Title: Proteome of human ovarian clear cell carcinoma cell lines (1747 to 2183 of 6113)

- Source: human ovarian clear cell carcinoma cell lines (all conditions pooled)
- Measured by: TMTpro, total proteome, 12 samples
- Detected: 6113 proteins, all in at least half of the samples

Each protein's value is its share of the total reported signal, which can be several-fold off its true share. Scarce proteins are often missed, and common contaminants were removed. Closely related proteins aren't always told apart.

rank	gene	name	share (ppm)
1747	MESD	LRP chaperone MESD	170
1748	ATP5MG	ATP synthase F(0) complex subunit g, mitochondrial	170
1749	TUBG1	Tubulin gamma-1 chain	170
1750	PABPN1	Polyadenylate-binding protein 2	170
1751	CNPY2	Protein canopy homolog 2	170
1752	YTHDF2	YTH domain-containing family protein 2	170
1753	PIK3C3	Phosphatidylinositol 3-kinase catalytic subunit type 3	170
1754	PAFAH1B3	Platelet-activating factor acetylhydrolase IB subunit alpha1	170
1755	COPS6	COP9 signalosome complex subunit 6	170
1756	PFDN2	Prefoldin subunit 2	170
1757	TASOR2	Protein TASOR 2	170
1758	MYL6	Myosin light polypeptide 6	170
1759	SAMM50	Sorting and assembly machinery component 50 homolog	170
1760	EIF4H	Eukaryotic translation initiation factor 4H	170
1761	IMPA1	Inositol monophosphatase 1	170
1762	PDCD4	Programmed cell death protein 4	160
1763	VPS18	Vacuolar protein sorting-associated protein 18 homolog	160
1764	PDE12	2',5'-phosphodiesterase 12	160
1765	NUCKS1	Nuclear ubiquitous casein and cyclin-dependent kinase substrate 1	160
1766	DNMBP	Dynamin-binding protein	160
1767	PSMA2	Proteasome subunit alpha type-2	160
1768	CRKL	Crk-like protein	160
1769	TIGAR	Fructose-2,6-bisphosphatase TIGAR	160
1770	NCOR2	Nuclear receptor corepressor 2	160
1771	TRIP13	Pachytene checkpoint protein 2 homolog	160
1772	ENO2	Gamma-enolase	160
1773	ARPC1A	Actin-related protein 2/3 complex subunit 1A	160
1774	CMC1	COX assembly mitochondrial protein homolog	160
1775	IDI1	Isopentenyl-diphosphate Delta-isomerase 1	160
1776	SRSF6	Serine/arginine-rich splicing factor 6	160
1777	GOPC	Golgi-associated PDZ and coiled-coil motif-containing protein	160
1778	SPATS2	Spermatogenesis-associated serine-rich protein 2	160
1779	UBE2I	SUMO-conjugating enzyme UBC9	160
1780	GLYR1	Cytokine-like nuclear factor N-PAC	160
1781	GOLM1	Golgi membrane protein 1	160
1782	PEX19	Peroxisomal biogenesis factor 19	160
1783	FTO	Alpha-ketoglutarate-dependent dioxygenase FTO	160
1784	ADD1	Alpha-adducin	160
1785	PPP4R3A	Serine/threonine-protein phosphatase 4 regulatory subunit 3A	160
1786	PRDX4	Peroxiredoxin-4	160
1787	GALNT7	N-acetylgalactosaminyltransferase 7	160
1788	IST1	IST1 homolog	160
1789	PSMD8	26S proteasome non-ATPase regulatory subunit 8	160
1790	UBAP2	Ubiquitin-associated protein 2	160
1791	CPNE1	Copine-1	160
1792	PPIH	Peptidyl-prolyl cis-trans isomerase H	160
1793	SSBP1	Single-stranded DNA-binding protein, mitochondrial	160
1794	HIBCH	3-hydroxyisobutyryl-CoA hydrolase, mitochondrial	160
1795	DERA	Deoxyribose-phosphate aldolase	160
1796	CEP55	Centrosomal protein of 55 kDa	160
1797	ALDH1B1	Aldehyde dehydrogenase X, mitochondrial	160
1798	IGFBP7	Insulin-like growth factor-binding protein 7	160
1799	CNOT10	CCR4-NOT transcription complex subunit 10	160
1800	H2BC20P	Putative histone H2B type 2-C	160
1801	RABGGTA	Geranylgeranyl transferase type-2 subunit alpha	160
1802	NDUFS2	NADH dehydrogenase [ubiquinone] iron-sulfur protein 2, mitochondrial	160
1803	EIF1	Eukaryotic translation initiation factor 1	160
1804	KIF14	Kinesin-like protein KIF14	160
1805	ABR	Active breakpoint cluster region-related protein	160
1806	NOSIP	Nitric oxide synthase-interacting protein	160
1807	PDHX	Pyruvate dehydrogenase protein X component, mitochondrial	160
1808	DCTN3	Dynactin subunit 3	160
1809	GOLGA5	Golgin subfamily A member 5	160
1810	POLD3	DNA polymerase delta subunit 3	160
1811	RAB14	Ras-related protein Rab-14	160
1812	CTCF	Transcriptional repressor CTCF	160
1813	APAF1	Apoptotic protease-activating factor 1	160
1814	PSME4	Proteasome activator complex subunit 4	160
1815	RABEP1	Rab GTPase-binding effector protein 1	160
1816	LAMP1	Lysosome-associated membrane glycoprotein 1	160
1817	RRP1	Ribosomal RNA processing protein 1 homolog A	160
1818	RAB1B	Ras-related protein Rab-1B	160
1819	PDLIM7	PDZ and LIM domain protein 7	160
1820	RAD21	Double-strand-break repair protein rad21 homolog	160
1821	TP53I3	Quinone oxidoreductase PIG3	160
1822	VPS45	Vacuolar protein sorting-associated protein 45	160
1823	ME2	NAD-dependent malic enzyme, mitochondrial	160
1824	KIF13B	Kinesin-like protein KIF13B	160
1825	MORC3	MORC family CW-type zinc finger protein 3	160
1826	GPS1	COP9 signalosome complex subunit 1	160
1827	CCDC12	Coiled-coil domain-containing protein 12	160
1828	RFC4	Replication factor C subunit 4	160
1829	INA	Alpha-internexin	160
1830	COX5B	Cytochrome c oxidase subunit 5B, mitochondrial	160
1831	HEBP2	Heme-binding protein 2	160
1832	EP300	Histone acetyltransferase p300	160
1833	PITPNA	Phosphatidylinositol transfer protein alpha isoform	160
1834	PDCD5	Programmed cell death protein 5	160
1835	RELA	Transcription factor p65	160
1836	RRM2	Ribonucleoside-diphosphate reductase subunit M2	160
1837	RPLP1	Large ribosomal subunit protein P1	160
1838	UTP18	U3 small nucleolar RNA-associated protein 18 homolog	160
1839	SPART	Spartin	160
1840	BCAS2	Pre-mRNA-splicing factor SPF27	160
1841	SCRN1	Secernin-1	160
1842	TIAL1	Nucleolysin TIAR	160
1843	SLC4A7	Sodium bicarbonate cotransporter 3	160
1844	FAM107B	Protein FAM107B	160
1845	ITSN1	Intersectin-1	160
1846	QKI	KH domain-containing RNA-binding protein QKI	160
1847	CPSF3	Cleavage and polyadenylation specificity factor subunit 3	160
1848	TXNDC12	Thioredoxin domain-containing protein 12	160
1849	SLC25A5	ADP/ATP translocase 2	160
1850	RPF2	Ribosome production factor 2 homolog	160
1851	MTPN	Myotrophin	160
1852	ZCCHC8	Zinc finger CCHC domain-containing protein 8	160
1853	NFS1	Cysteine desulfurase	160
1854	CAPN7	Calpain-7	160
1855	DNAJC8	DnaJ homolog subfamily C member 8	160
1856	ESF1	ESF1 homolog	160
1857	ZC3H11A	Zinc finger CCCH domain-containing protein 11A	160
1858	TBC1D9B	TBC1 domain family member 9B	160
1859	KIDINS220	Kinase D-interacting substrate of 220 kDa	160
1860	CERT1	Ceramide transfer protein	160
1861	DUS3L	tRNA-dihydrouridine(47) synthase [NAD(P)(+)]-like	150
1862	RPL30	Large ribosomal subunit protein eL30	150
1863	DPCD	Protein DPCD	150
1864	TPM2	Tropomyosin beta chain	150
1865	DHX37	Probable ATP-dependent RNA helicase DHX37	150
1866	NOS1AP	Carboxyl-terminal PDZ ligand of neuronal nitric oxide synthase protein	150
1867	FAM98B	Protein FAM98B	150
1868	RSU1	Ras suppressor protein 1	150
1869	CYC1	Cytochrome c1, heme protein, mitochondrial	150
1870	MON2	Protein MON2 homolog	150
1871	SEPTIN10	Septin-10	150
1872	NDUFA10	NADH dehydrogenase [ubiquinone] 1 alpha subcomplex subunit 10, mitochondrial	150
1873	PUM1	Pumilio homolog 1	150
1874	ACTL6A	Actin-like protein 6A	150
1875	FMNL2	Formin-like protein 2	150
1876	IRF2BP2	Interferon regulatory factor 2-binding protein 2	150
1877	KYAT3	Kynurenine--oxoglutarate transaminase 3	150
1878	NCAPD3	Condensin-2 complex subunit D3	150
1879	NAA50	N-alpha-acetyltransferase 50	150
1880	GNB1	Guanine nucleotide-binding protein G(I)/G(S)/G(T) subunit beta-1	150
1881	RAB2A	Ras-related protein Rab-2A	150
1882	TIPRL	TIP41-like protein	150
1883	TMX2	Thioredoxin-related transmembrane protein 2	150
1884	RASA3	Ras GTPase-activating protein 3	150
1885	STRN	Striatin	150
1886	DHTKD1	2-oxoadipate dehydrogenase complex component E1	150
1887	BCAR1	Breast cancer anti-estrogen resistance protein 1	150
1888	PI4KA	Phosphatidylinositol 4-kinase alpha	150
1889	TUBB6	Tubulin beta-6 chain	150
1890	GCC2	GRIP and coiled-coil domain-containing protein 2	150
1891	GNA13	Guanine nucleotide-binding protein subunit alpha-13	150
1892	LAMC2	Laminin subunit gamma-2	150
1893	SUGP1	SURP and G-patch domain-containing protein 1	150
1894	ALDH4A1	Delta-1-pyrroline-5-carboxylate dehydrogenase, mitochondrial	150
1895	TUBA1C	Tubulin alpha-1C chain	150
1896	CHD8	Chromodomain-helicase-DNA-binding protein 8	150
1897	CSNK2A1	Casein kinase II subunit alpha	150
1898	FAM50A	Protein FAM50A	150
1899	AIP	AH receptor-interacting protein	150
1900	ITSN2	Intersectin-2	150
1901	PWP1	Periodic tryptophan protein 1 homolog	150
1902	OAT	Ornithine aminotransferase, mitochondrial	150
1903	PIP5K1A	Phosphatidylinositol 4-phosphate 5-kinase type-1 alpha	150
1904	CCNB1	G2/mitotic-specific cyclin-B1	150
1905	NIPBL	Nipped-B-like protein	150
1906	PELP1	Proline-, glutamic acid- and leucine-rich protein 1	150
1907	WDFY1	WD repeat and FYVE domain-containing protein 1	150
1908	ZC3H7A	Zinc finger CCCH domain-containing protein 7A	150
1909	TAOK1	Serine/threonine-protein kinase TAO1	150
1910	PRC1	Protein regulator of cytokinesis 1	150
1911	UAP1	UDP-N-acetylhexosamine pyrophosphorylase	150
1912	FAF1	FAS-associated factor 1	150
1913	SH3KBP1	SH3 domain-containing kinase-binding protein 1	150
1914	TASOR	Protein TASOR	150
1915	WDR48	WD repeat-containing protein 48	150
1916	SIN3A	Paired amphipathic helix protein Sin3a	150
1917	SLC25A12	Electrogenic aspartate/glutamate antiporter SLC25A12, mitochondrial	150
1918	ANAPC1	Anaphase-promoting complex subunit 1	150
1919	PDIA5	Protein disulfide-isomerase A5	150
1920	CDK5	Cyclin-dependent kinase 5	150
1921	SPECC1L	Cytospin-A	150
1922	UTP4	U3 small nucleolar RNA-associated protein 4 homolog	150
1923	LPCAT1	Lysophosphatidylcholine acyltransferase 1	150
1924	SNX27	Sorting nexin-27	150
1925	HIP1	Huntingtin-interacting protein 1	150
1926	GET3	ATPase GET3	150
1927	PNPLA6	Patatin-like phospholipase domain-containing protein 6	150
1928	OXA1L	Mitochondrial inner membrane protein OXA1L	150
1929	IL18	Interleukin-18	150
1930	BRIX1	Ribosome biogenesis protein BRX1 homolog	150
1931	ARF4	ADP-ribosylation factor 4	150
1932	PPP2R5E	Serine/threonine-protein phosphatase 2A 56 kDa regulatory subunit epsilon isoform	150
1933	ACAD11	Acyl-CoA dehydrogenase family member 11	150
1934	ATP2C1	Calcium-transporting ATPase type 2C member 1	150
1935	U2AF2	Splicing factor U2AF 65 kDa subunit	150
1936	HMBS	Porphobilinogen deaminase	150
1937	PTGES2	Prostaglandin E synthase 2	150
1938	DICER1	Endoribonuclease Dicer	150
1939	ATE1	Arginyl-tRNA--protein transferase 1	150
1940	ASH2L	Set1/Ash2 histone methyltransferase complex subunit ASH2	150
1941	BCAT2	Branched-chain-amino-acid aminotransferase, mitochondrial	150
1942	UFD1	Ubiquitin recognition factor in ER-associated degradation protein 1	150
1943	AKAP1	A-kinase anchor protein 1, mitochondrial	150
1944	ILKAP	Integrin-linked kinase-associated serine/threonine phosphatase 2C	150
1945	MAP7D1	MAP7 domain-containing protein 1	150
1946	COBLL1	Cordon-bleu protein-like 1	150
1947	GLMN	Glomulin	150
1948	CARS2	Probable cysteine--tRNA ligase, mitochondrial	150
1949	CPSF7	Cleavage and polyadenylation specificity factor subunit 7	150
1950	TRMT6	tRNA (adenine(58)-N(1))-methyltransferase non-catalytic subunit TRM6	150
1951	TUBA4A	Tubulin alpha-4A chain	150
1952	PSMB6	Proteasome subunit beta type-6	150
1953	RBM12B	RNA-binding protein 12B	150
1954	LRSAM1	E3 ubiquitin-protein ligase LRSAM1	150
1955	ECE1	Endothelin-converting enzyme 1	150
1956	STK10	Serine/threonine-protein kinase 10	150
1957	VPS4B	Vacuolar protein sorting-associated protein 4B	150
1958	P3H2	Prolyl 3-hydroxylase 2	150
1959	ARHGAP17	Rho GTPase-activating protein 17	150
1960	CDK9	Cyclin-dependent kinase 9	150
1961	DHPS	Deoxyhypusine synthase	150
1962	SPEN	Msx2-interacting protein	150
1963	DNAAF5	Dynein axonemal assembly factor 5	150
1964	DHCR24	Delta(24)-sterol reductase	150
1965	CC2D1B	Coiled-coil and C2 domain-containing protein 1B	150
1966	SFXN1	Sideroflexin-1	150
1967	CASK	Peripheral plasma membrane protein CASK	150
1968	PCYOX1	Prenylcysteine oxidase 1	150
1969	ETFDH	Electron transfer flavoprotein-ubiquinone oxidoreductase, mitochondrial	150
1970	SDF4	45 kDa calcium-binding protein	150
1971	AGO2	Protein argonaute-2	150
1972	CYB5R3	NADH-cytochrome b5 reductase 3	150
1973	MASTL	Serine/threonine-protein kinase greatwall	150
1974	APPL2	DCC-interacting protein 13-beta	150
1975	LSM14A	Protein LSM14 homolog A	150
1976	CPSF6	Cleavage and polyadenylation specificity factor subunit 6	150
1977	RBBP4	Histone-binding protein RBBP4	150
1978	CHMP7	Charged multivesicular body protein 7	150
1979	DDX10	Probable ATP-dependent RNA helicase DDX10	150
1980	NMD3	60S ribosomal export protein NMD3	150
1981	CASP8	Caspase-8	150
1982	EXOSC7	Exosome complex component RRP42	150
1983	PGRMC2	Membrane-associated progesterone receptor component 2	150
1984	EPS8	Epidermal growth factor receptor kinase substrate 8	150
1985	RAB1A	Ras-related protein Rab-1A	150
1986	LARP4B	La-related protein 4B	150
1987	IVD	Isovaleryl-CoA dehydrogenase, mitochondrial	150
1988	ARIH1	E3 ubiquitin-protein ligase ARIH1	150
1989	MYEF2	Myelin expression factor 2	150
1990	COG3	Conserved oligomeric Golgi complex subunit 3	150
1991	CDK6	Cyclin-dependent kinase 6	150
1992	ELP2	Elongator complex protein 2	150
1993	IRGQ	Immunity-related GTPase family Q protein	150
1994	SYNRG	Synergin gamma	150
1995	RBM17	Splicing factor 45	150
1996	RBM5	RNA-binding protein 5	140
1997	NEPRO	Nucleolus and neural progenitor protein	140
1998	HMOX2	Heme oxygenase 2	140
1999	TMEM30A	Cell cycle control protein 50A	140
2000	APP	Amyloid-beta precursor protein	140
2001	ERMP1	Endoplasmic reticulum metallopeptidase 1	140
2002	SMNDC1	Survival of motor neuron-related-splicing factor 30	140
2003	IKBKG	NF-kappa-B essential modulator	140
2004	PRORP	Mitochondrial ribonuclease P catalytic subunit	140
2005	TFB2M	Dimethyladenosine transferase 2, mitochondrial	140
2006	PPP1R10	Serine/threonine-protein phosphatase 1 regulatory subunit 10	140
2007	EIF4A2	Eukaryotic initiation factor 4A-II	140
2008	ASL	Argininosuccinate lyase	140
2009	NIPSNAP2	Protein NipSnap homolog 2	140
2010	YBX1	Y-box-binding protein 1	140
2011	PCYT1A	Choline-phosphate cytidylyltransferase A	140
2012	EIF4G3	Eukaryotic translation initiation factor 4 gamma 3	140
2013	PIR	Pirin	140
2014	VTI1A	Vesicle transport through interaction with t-SNAREs homolog 1A	140
2015	CHMP1A	Charged multivesicular body protein 1a	140
2016	MPST	3-mercaptopyruvate sulfurtransferase	140
2017	FAM114A1	Protein NOXP20	140
2018	COLGALT1	Procollagen galactosyltransferase 1	140
2019	STAMBP	STAM-binding protein	140
2020	AHCYL1	S-adenosylhomocysteine hydrolase-like protein 1	140
2021	AASDHPPT	L-aminoadipate-semialdehyde dehydrogenase-phosphopantetheinyl transferase	140
2022	PARVA	Alpha-parvin	140
2023	REEP5	Receptor expression-enhancing protein 5	140
2024	TOMM40	Mitochondrial import receptor subunit TOM40 homolog	140
2025	CHEK2	Serine/threonine-protein kinase Chk2	140
2026	DCAF13	DDB1- and CUL4-associated factor 13	140
2027	RPL36	Large ribosomal subunit protein eL36	140
2028	GPATCH8	G patch domain-containing protein 8	140
2029	NAPRT	Nicotinate phosphoribosyltransferase	140
2030	SNF8	Vacuolar-sorting protein SNF8	140
2031	FAM91A1	Protein FAM91A1	140
2032	QRSL1	Glutamyl-tRNA(Gln) amidotransferase subunit A, mitochondrial	140
2033	ERH	Enhancer of rudimentary homolog	140
2034	MIDEAS	Mitotic deacetylase-associated SANT domain protein	140
2035	GDI1	Rab GDP dissociation inhibitor alpha	140
2036	ATP6V0D1	V-type proton ATPase subunit d 1	140
2037	DDAH1	N(G),N(G)-dimethylarginine dimethylaminohydrolase 1	140
2038	GLUL	Glutamine synthetase	140
2039	ITPA	Inosine triphosphate pyrophosphatase	140
2040	CASP6	Caspase-6	140
2041	PRKAA1	5'-AMP-activated protein kinase catalytic subunit alpha-1	140
2042	DFFA	DNA fragmentation factor subunit alpha	140
2043	VPS29	Vacuolar protein sorting-associated protein 29	140
2044	CSNK1A1	Casein kinase I isoform alpha	140
2045	COX4I1	Cytochrome c oxidase subunit 4 isoform 1, mitochondrial	140
2046	ANP32E	Acidic leucine-rich nuclear phosphoprotein 32 family member E	140
2047	NDUFS3	NADH dehydrogenase [ubiquinone] iron-sulfur protein 3, mitochondrial	140
2048	CHEK1	Serine/threonine-protein kinase Chk1	140
2049	EMG1	Ribosomal RNA small subunit methyltransferase NEP1	140
2050	PACSIN3	Protein kinase C and casein kinase substrate in neurons protein 3	140
2051	SPECC1	Cytospin-B	140
2052	LZTFL1	Leucine zipper transcription factor-like protein 1	140
2053	ANAPC7	Anaphase-promoting complex subunit 7	140
2054	ATAD3A	ATPase family AAA domain-containing protein 3A	140
2055	SQSTM1	Sequestosome-1	140
2056	PSMD10	26S proteasome non-ATPase regulatory subunit 10	140
2057	NEDD4L	E3 ubiquitin-protein ligase NEDD4-like	140
2058	COPG2	Coatomer subunit gamma-2	140
2059	SRSF4	Serine/arginine-rich splicing factor 4	140
2060	CSRP2	Cysteine and glycine-rich protein 2	140
2061	PSMD14	26S proteasome non-ATPase regulatory subunit 14	140
2062	CAVIN1	Caveolae-associated protein 1	140
2063	MTA1	Metastasis-associated protein MTA1	140
2064	GBA1	Lysosomal acid glucosylceramidase	140
2065	GOLIM4	Golgi integral membrane protein 4	140
2066	UQCRB	Cytochrome b-c1 complex subunit 7	140
2067	TAOK3	Serine/threonine-protein kinase TAO3	140
2068	CERS2	Ceramide synthase 2	140
2069	EGLN1	Egl nine homolog 1	140
2070	HADH	Hydroxyacyl-coenzyme A dehydrogenase, mitochondrial	140
2071	TBL2	Transducin beta-like protein 2	140
2072	COX15	Heme A synthase COX15	140
2073	STAM	Signal transducing adapter molecule 1	140
2074	MAPK3	Mitogen-activated protein kinase 3	140
2075	MBOAT7	Membrane-bound acylglycerophosphatidylinositol O-acyltransferase MBOAT7	140
2076	BLVRB	Flavin reductase (NADPH)	140
2077	SAMHD1	Deoxynucleoside triphosphate triphosphohydrolase SAMHD1	140
2078	ARPC4	Actin-related protein 2/3 complex subunit 4	140
2079	SUGP2	SURP and G-patch domain-containing protein 2	140
2080	PGRMC1	Membrane-associated progesterone receptor component 1	140
2081	NDUFAF2	NADH dehydrogenase [ubiquinone] 1 alpha subcomplex assembly factor 2	140
2082	MORC2	ATPase MORC2	140
2083	CIT	Citron Rho-interacting kinase	140
2084	FGD4	FYVE, RhoGEF and PH domain-containing protein 4	140
2085	ERCC2	General transcription and DNA repair factor IIH helicase subunit XPD	140
2086	BAG2	BAG family molecular chaperone regulator 2	140
2087	MRPS35	Small ribosomal subunit protein mS35	140
2088	PRRC1	Protein PRRC1	140
2089	MAP3K20	Mitogen-activated protein kinase kinase kinase 20	140
2090	FABP5	Fatty acid-binding protein 5	140
2091	NUP37	Nucleoporin Nup37	140
2092	EIF3F	Eukaryotic translation initiation factor 3 subunit F	140
2093	KANK2	KN motif and ankyrin repeat domain-containing protein 2	140
2094	CTSC	Dipeptidyl peptidase 1	140
2095	CBX1	Chromobox protein homolog 1	140
2096	DCAF1	DDB1- and CUL4-associated factor 1	140
2097	KIF20B	Kinesin-like protein KIF20B	140
2098	TMED9	Transmembrane emp24 domain-containing protein 9	140
2099	NXN	Nucleoredoxin	140
2100	PMVK	Phosphomevalonate kinase	140
2101	DHODH	Dihydroorotate dehydrogenase (quinone), mitochondrial	140
2102	SARS2	Serine--tRNA ligase, mitochondrial	140
2103	BUD31	Protein BUD31 homolog	140
2104	ISCU	Iron-sulfur cluster assembly enzyme ISCU	140
2105	CRYM	Ketimine reductase mu-crystallin	140
2106	MSTO1	Protein misato homolog 1	140
2107	PEX5	Peroxisomal targeting signal 1 receptor	140
2108	DDX41	Probable ATP-dependent RNA helicase DDX41	140
2109	THOC5	THO complex subunit 5	140
2110	ADPRS	ADP-ribosylhydrolase ARH3	140
2111	LTN1	E3 ubiquitin-protein ligase listerin	140
2112	ARAP1	Arf-GAP with Rho-GAP domain, ANK repeat and PH domain-containing protein 1	140
2113	PAPOLA	Poly(A) polymerase alpha	140
2114	DBR1	Lariat debranching enzyme	140
2115	DNPEP	Aspartyl aminopeptidase	140
2116	PDPK1	3-phosphoinositide-dependent protein kinase 1	140
2117	STX7	Syntaxin-7	140
2118	RAB35	Ras-related protein Rab-35	140
2119	PXN	Paxillin	140
2120	UBE2S	Ubiquitin-conjugating enzyme E2 S	140
2121	EED	Polycomb protein EED	140
2122	PRKX	cAMP-dependent protein kinase catalytic subunit PRKX	140
2123	OGFOD1	Prolyl 3-hydroxylase OGFOD1	140
2124	MIX23	Protein MIX23	140
2125	PALS2	Protein PALS2	140
2126	U2AF1	Splicing factor U2AF 35 kDa subunit	140
2127	EARS2	Nondiscriminating glutamyl-tRNA synthetase EARS2, mitochondrial	140
2128	SEL1L	Protein sel-1 homolog 1	140
2129	VPS33A	Vacuolar protein sorting-associated protein 33A	140
2130	ANKZF1	tRNA endonuclease ANKZF1	140
2131	PARP14	Protein mono-ADP-ribosyltransferase PARP14	140
2132	FYCO1	FYVE and coiled-coil domain-containing protein 1	140
2133	CLNS1A	Methylosome subunit pICln	140
2134	TBC1D15	TBC1 domain family member 15	140
2135	AAMP	Angio-associated migratory cell protein	140
2136	SHC1	SHC-transforming protein 1	140
2137	EIF2B1	Translation initiation factor eIF2B subunit alpha	140
2138	SRM	Spermidine synthase	140
2139	METTL13	eEF1A lysine and N-terminal methyltransferase	140
2140	CDK5RAP3	CDK5 regulatory subunit-associated protein 3	140
2141	RIC8A	Chaperone Ric-8A	140
2142	TNFAIP2	Tumor necrosis factor alpha-induced protein 2	140
2143	HELZ2	3'-5' exoribonuclease HELZ2	130
2144	CMAS	N-acylneuraminate cytidylyltransferase	130
2145	STT3B	Dolichyl-diphosphooligosaccharide--protein glycosyltransferase subunit STT3B	130
2146	MET	Hepatocyte growth factor receptor	130
2147	L2HGDH	L-2-hydroxyglutarate dehydrogenase, mitochondrial	130
2148	SF3A2	Splicing factor 3A subunit 2	130
2149	CD63	CD63 antigen	130
2150	PAK4	Serine/threonine-protein kinase PAK 4	130
2151	MRPL11	Large ribosomal subunit protein uL11m	130
2152	RINT1	RAD50-interacting protein 1	130
2153	SERPINB8	Serpin B8	130
2154	GTF2E1	General transcription factor IIE subunit 1	130
2155	CTNNB1	Catenin beta-1	130
2156	ACY1	Aminoacylase-1	130
2157	PLK1	Serine/threonine-protein kinase PLK1	130
2158	MAP2K3	Dual specificity mitogen-activated protein kinase kinase 3	130
2159	BAIAP2	BAR/IMD domain-containing adapter protein 2	130
2160	BLMH	Bleomycin hydrolase	130
2161	NDUFAB1	Acyl carrier protein, mitochondrial	130
2162	UCHL5	Ubiquitin carboxyl-terminal hydrolase isozyme L5	130
2163	CNPY3	Protein canopy homolog 3	130
2164	FANCD2	Fanconi anemia group D2 protein	130
2165	CRAT	Carnitine O-acetyltransferase	130
2166	HM13	Signal peptide peptidase	130
2167	GTF3C4	General transcription factor 3C polypeptide 4	130
2168	EIF2B3	Translation initiation factor eIF2B subunit gamma	130
2169	FAM98A	Protein FAM98A	130
2170	PPP1R9B	Neurabin-2	130
2171	ASS1	Argininosuccinate synthase	130
2172	SH3BGRL	Adapter SH3BGRL	130
2173	COG7	Conserved oligomeric Golgi complex subunit 7	130
2174	EIF2B4	Translation initiation factor eIF2B subunit delta	130
2175	MFN2	Mitofusin-2	130
2176	SLC25A15	Mitochondrial ornithine transporter 1	130
2177	DCPS	m7GpppX diphosphatase	130
2178	VPS26A	Vacuolar protein sorting-associated protein 26A	130
2179	NOL10	Nucleolar protein 10	130
2180	TBK1	Serine/threonine-protein kinase TBK1	130
2181	TSN	Translin	130
2182	PSMG2	Proteasome assembly chaperone 2	130
2183	CAV1	Caveolin-1	130